**Arabidopsis thaliana IQM3 – IQ domain-containing protein IQM3 [Q9LFA4]**

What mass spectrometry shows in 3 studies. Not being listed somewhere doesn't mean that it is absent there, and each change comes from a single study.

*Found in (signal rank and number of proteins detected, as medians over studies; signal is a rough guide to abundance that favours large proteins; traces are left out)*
• seedling  no. 2900 of 5800 (1 study)
• whole plant  no. 6800 of 10000 (1 study)

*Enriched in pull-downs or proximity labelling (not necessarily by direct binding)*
• YFP-RH3 pull-down vs untransformed control, Pst DC3000 hrcC- inoculated [anti-GFP pull-downs from leaves of adult Arabidopsis thaliana plants inoculated with Pseudomonas syringae pv. tomato DC3000 hrcC-]: quantified only in RH3 hrcC- (n=3)
• YFP-RH3 pull-down vs untransformed control, Pst DC3000 (HopZ1a) inoculated [anti-GFP pull-downs from leaves of adult Arabidopsis thaliana plants inoculated with Pseudomonas syringae pv. tomato DC3000 (HopZ1a)]: quantified only in RH3 HopZ1a (n=3)